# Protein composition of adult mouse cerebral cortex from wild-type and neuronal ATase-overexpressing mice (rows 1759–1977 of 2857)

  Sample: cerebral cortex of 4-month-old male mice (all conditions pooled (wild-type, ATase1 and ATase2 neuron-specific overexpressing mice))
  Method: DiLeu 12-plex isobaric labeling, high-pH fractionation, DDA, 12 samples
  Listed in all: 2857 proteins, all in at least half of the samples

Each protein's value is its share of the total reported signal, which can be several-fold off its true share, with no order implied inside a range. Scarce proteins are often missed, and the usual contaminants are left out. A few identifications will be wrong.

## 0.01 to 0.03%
  Aarsd1
  Adcy1
  Adcy2
  Adgrl1
  Agpat3
  Aifm1
  Ak2
  Akr1b8
  Akt1s1
  Alcam
  Aldh3a2
  Aldh3b1
  Ap3s1
  Apmap
  Araf
  Arhgef1
  Arih1
  Arpc4
  Arpc5l
  Arpp19
  Asap2
  Atl2
  Atp1b3
  Atxn2l
  Bcl11b
  Bcr
  Bcs1l
  Bzw1
  Cadm1
  Camsap1
  Cbr4
  Ccdc88a
  Chkb
  Chmp6
  Chn1
  Chp1
  Clint1
  Clybl
  Cmtr1
  Cnpy4
  Col1a2
  Copb1
  Cops8
  Cox7a2
  Cpsf6
  Crat
  Crip1
  Crtac1
  Cryzl1
  Csmd1
  Ctif
  Cygb
  Cyria
  Cyth2
  Dab2ip
  Dctn3
  Ddhd2
  Ddx19a
  Dnajb1
  Dpp9
  Drg2
  Dzank1
  Eif2b4
  Eif4g3
  Elavl1
  Eloc
  Esd
  Etfdh
  Exoc1
  Exoc3
  Fabp7
  Fahd2a
  Fam171b
  Fcsk
  Fga
  Fis1
  Fnbp1l
  Fth1
  Gabrb1
  Gamt
  Gclc
  Gdap1
  Gfer
  Gps1
  Grn
  Gstp2/Gstp1
  Gtpbp1
  Hdhd2
  Hectd1
  Hexa
  Homer2
  Hsd17b10
  Iba57
  Ildr2
  Ilf2
  Impdh2
  Inpp5j
  Ipo4
  Ipo5
  Ipo7
  Irf2bpl
  Irs2
  Jup
  Kars1
  Kcnd2
  Kcnq2
  Kctd12
  Kiaa1549
  Kif5a
  Lama2
  Lemd2
  Letmd1
  Limch1
  Lrrc47
  Luc7l2
  Lynx1
  Maoa
  Map4k3
  Me2
  Mri1
  Mrpl14
  Mrps34
  Mta2
  Mtcl1
  Mtdh
  Mtmr12
  Myo9a
  Ncln
  Ndrg4
  Nfs1
  Nme1
  Nmt1
  Npm1
  Nt5c2
  Nt5c3a
  Nubpl
  Nudt2
  Nudt9
  Osbp2
  Oxsr1
  Pa2g4
  Pdk1
  Pdpr
  Pex14
  Pgd
  Pitpnm3
  Pitrm1
  Ppp2r5c
  Prkacb
  Ptn
  Ptpra
  Ptprt
  Purg
  Pzp
  Rars2
  Rasa3
  Rasgrf1
  Rcc2
  Reps1
  Reps2
  Riox1
  Robo2
  Rpl13
  Rpl31
  Rpl36
  Rps23
  Rragc
  Rtkn
  Rtn4r
  Sec23ip
  Sema7a
  Serinc1
  Serpinb1a
  Sh3gl1
  Sh3gl3
  Sh3kbp1
  Sik3
  Slc17a6
  Slc2a13
  Slc4a8
  Slc6a7
  Sms
  Smu1
  Snrk
  Son
  Sphkap
  Spryd7
  Srr
  Srrm2
  Stk11
  Stk38l
  Stk39
  Strip1
  Stt3a
  Syn3
  Th
  Tmem11
  Tom1
  Top1
  Top2b
  Trappc10
  Trappc14
  Trnt1
  Trpv2
  Tspan2
  Ttc3
  Ttpal
  Uba5
  Ubash3b
  Ube2n
  Ube3a
  Ubqln2
  Ubxn1
  Ufd1
  Vars2
  Vps53
  Vta1
  Yars2
  Znf512